## Pseudomonas aeruginosa 3-oxoacyl-[acyl-carrier-protein] synthase 2 (fabF1)

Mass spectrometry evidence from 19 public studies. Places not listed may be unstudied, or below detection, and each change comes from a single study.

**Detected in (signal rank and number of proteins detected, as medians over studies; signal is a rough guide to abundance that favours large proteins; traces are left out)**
intracellular in epithelial cells (Pseudomonas aeruginosa with Homo sapiens)	#360 of 4200 (1 study)
cultured cells (Pseudomonas aeruginosa with Pseudomonas phage phiKZ)	#330 of 3000 (2 studies, 180 to 470)
cultured cells (Pseudomonas aeruginosa with Pseudomonas phage WCHPA-P1)	#400 of 3400 (1 study)
cultured cells	#520 of 2800 (12 studies, middle half 360 to 630)
pellicle biofilm	#460 of 1800 (1 study)

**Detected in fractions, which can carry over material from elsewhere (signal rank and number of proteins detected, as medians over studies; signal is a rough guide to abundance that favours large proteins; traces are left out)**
cultured cells, cell surface	#140 of 930 (1 study)
cultured cells, culture medium	#120 of 590 (1 study)
cultured cells, soluble fraction	#260 of 2200 (1 study)
cultured cells, extracellular vesicles	#260 of 1500 (2 studies, 180 to 330)

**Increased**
oxaborole-resistant mutant 5 vs wild type [Pseudomonas aeruginosa cultured in LB medium to early stationary phase]: 1.6x (n=4)
oxaborole-resistant mutant 10 vs wild type [Pseudomonas aeruginosa cultured in LB medium to early stationary phase]: 1.8x (n=4)
oxaborole-resistant mutant 11 vs wild type [Pseudomonas aeruginosa cultured in LB medium to early stationary phase]: 1.8x (n=4)
nutrient-replete growth vs 48 h nitrogen starvation [Pseudomonas aeruginosa UCBPP-PA14 cells in MOPS minimal medium]: 3.2x (n=4)

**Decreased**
carbenicillin (4 h) vs untreated 4 h control [Pseudomonas aeruginosa clinical isolate LESB58 grown in cation-adjusted Mueller-Hinton broth]: 1.7x (n=4)

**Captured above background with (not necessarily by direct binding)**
50 µM D3 probe enrichment vs DMSO [streptavidin enrichments of D3 probe-labelled proteins from Pseudomonas aeruginosa PAO1 cells]: 2x (n=4)
100 µM D3 probe enrichment vs DMSO [streptavidin enrichments of D3 probe-labelled proteins from Pseudomonas aeruginosa PAO1 cells]: 2.8x (n=4)
10 µM D3 probe enrichment vs DMSO [streptavidin enrichments of D3 probe-labelled proteins from Pseudomonas aeruginosa PAO1 cells]: 2.5x (n=4)